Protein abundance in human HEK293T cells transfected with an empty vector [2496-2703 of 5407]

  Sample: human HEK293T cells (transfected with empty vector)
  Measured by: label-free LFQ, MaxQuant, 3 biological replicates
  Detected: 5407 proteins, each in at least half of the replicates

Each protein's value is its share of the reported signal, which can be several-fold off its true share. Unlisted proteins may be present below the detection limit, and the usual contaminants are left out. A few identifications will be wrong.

LIG3: 60 ppm; PVR: 60 ppm; PTBP2: 60 ppm; MAP1S: 60 ppm; YIF1B: 60 ppm; CAP2: 60 ppm; ASH2L: 60 ppm; SH3BGRL3: 60 ppm; CPSF4: 60 ppm; RABEPK: 60 ppm; PPM1A: 60 ppm; MT-ND5: 60 ppm; FBXO22: 60 ppm; VAMP7: 60 ppm; PFDN4: 60 ppm; MSI2: 60 ppm; ARL2BP: 60 ppm; MAP2K4: 60 ppm; CD2BP2: 60 ppm; YARS2: 60 ppm; ATG4B: 60 ppm; TMEM97: 60 ppm; TKFC: 60 ppm; EMC8: 60 ppm; WASF1: 60 ppm; ZC3H7A: 60 ppm; SEC24B: 59 ppm; RRP8: 59 ppm.
CTSC: 59 ppm; MRPL44: 59 ppm; MRPS14: 59 ppm; TPX2: 59 ppm; UNC119B: 59 ppm; SCYL2: 59 ppm; CC2D1A: 59 ppm; MRPS24: 59 ppm; COQ6: 59 ppm; METTL14: 59 ppm; GEMIN2: 59 ppm; POLR2A: 59 ppm; CTNNBL1: 59 ppm; PRKCI: 59 ppm; HSDL1: 59 ppm; ME1: 59 ppm; RBBP5: 59 ppm; MAP4K4: 59 ppm; PPP2CB: 59 ppm; KIFC1: 59 ppm; PTGR2: 59 ppm; RAB5B: 59 ppm; WDHD1: 59 ppm; DUSP12: 59 ppm; UBE2R2: 59 ppm; PRP4K: 59 ppm; SREK1: 59 ppm; NDUFA6: 59 ppm.
DYNC1LI2: 59 ppm; BCS1L: 58 ppm; GNB1L: 58 ppm; PLCG1: 58 ppm; PMM2: 58 ppm; QPRT: 58 ppm; RSRC2: 58 ppm; SYPL1: 58 ppm; DCP1A: 58 ppm; GFUS: 58 ppm; GOLT1B: 58 ppm; MIA3: 58 ppm; ATPAF1: 58 ppm; MTIF2: 58 ppm; DDX56: 58 ppm; ERGIC1: 58 ppm; POP7: 58 ppm; URB1: 58 ppm; RMDN1: 58 ppm; ACSL4: 58 ppm; FUNDC2: 58 ppm; CNOT2: 58 ppm; MOGS: 58 ppm; DIMT1: 58 ppm; MRPL55: 58 ppm; CIP2A: 58 ppm; MRPL42: 58 ppm; RHEB: 58 ppm.
LRWD1: 58 ppm; POGZ: 58 ppm; CPSF1: 58 ppm; CNOT3: 57 ppm; TXNDC9: 57 ppm; SARS2: 57 ppm; EXOC2: 57 ppm; GINS4: 57 ppm; DCAF1: 57 ppm; PPAN: 57 ppm; CLCC1: 57 ppm; ARHGEF2: 57 ppm; INTS4: 57 ppm; SEPTIN5: 57 ppm; MRPS15: 57 ppm; HDAC6: 57 ppm; GNL3L: 57 ppm; PSME3IP1: 57 ppm; THUMPD3: 57 ppm; RRAGA/RRAGB: 57 ppm; NUP88: 57 ppm; GCA: 57 ppm; DHX38: 57 ppm; HINT3: 57 ppm; PSMG1: 57 ppm; KIF1C: 57 ppm, detected in 2 of 3; RBMS1: 57 ppm; AP1S2: 57 ppm.
MDK: 57 ppm; UBR4: 57 ppm; MRPS18A: 57 ppm; GTF3C5: 57 ppm; JAM3: 57 ppm; ORC5: 57 ppm; YTHDC2: 57 ppm; RBM42: 57 ppm; ORC4: 57 ppm; POLR2I: 57 ppm; RAB18: 57 ppm; MRPL4: 57 ppm; ALG1: 57 ppm; HIP1: 57 ppm; NDUFA2: 56 ppm; VPS35L: 56 ppm; TOM1: 56 ppm; ISOC2: 56 ppm; ASPH: 56 ppm; SCYL1: 56 ppm; SCLY: 56 ppm; GGA1: 56 ppm; GEMIN4: 56 ppm; CDK5RAP3: 56 ppm; MRPL1: 56 ppm; SYNJ2BP: 56 ppm; PTGES2: 56 ppm; GRIPAP1: 56 ppm.
AMOTL1: 56 ppm, detected in 2 of 3; MRPS18C: 56 ppm, detected in 2 of 3; ATP6V0D1: 56 ppm; BRCC3: 56 ppm; ATP1B1: 56 ppm; CCDC51: 56 ppm; DSP: 56 ppm; MYO18A: 56 ppm; AK6: 56 ppm; JUN: 56 ppm; HACD2: 56 ppm; PDCD2L: 56 ppm; MAK16: 56 ppm; TBC1D4: 56 ppm; NQO2: 56 ppm; NFS1: 56 ppm; CETN2: 56 ppm; NDUFB9: 55 ppm; XPNPEP3: 55 ppm; MRPS2: 55 ppm; HLTF: 55 ppm; GLDC: 55 ppm; TIMM23/TIMM23B: 55 ppm; MRPL27: 55 ppm; SLC1A3: 55 ppm; MRPL24: 55 ppm; FANCD2: 55 ppm; HELLS: 55 ppm.
MYEF2: 55 ppm; UBE2H: 55 ppm; SNAP29: 55 ppm; RSU1: 55 ppm; PHF2: 55 ppm; AFG3L2: 55 ppm; EOGT: 55 ppm; MRPL9: 55 ppm; SLC39A14: 55 ppm; GPD1L: 55 ppm; TMED8: 55 ppm; CCNK: 55 ppm; DHX16: 55 ppm; TAB1: 55 ppm; RYBP: 55 ppm; SEC11A: 55 ppm; UNG: 55 ppm; KNOP1: 55 ppm; DPM3: 55 ppm; CDK11B/CDK11A: 55 ppm; NUSAP1: 55 ppm; DYNLT1: 54 ppm; EGLN1: 54 ppm; GNPAT: 54 ppm; WDR33: 54 ppm; EED: 54 ppm; DERA: 54 ppm; AP3M1: 54 ppm.
POLD1: 54 ppm; MEMO1: 54 ppm; ACAD11: 54 ppm; RAVER2: 54 ppm; ERCC2: 54 ppm; GABPA: 54 ppm; NOB1: 54 ppm; NARS2: 54 ppm; FASTKD2: 54 ppm; GHITM: 54 ppm; NUDT19: 54 ppm; LARP4B: 54 ppm.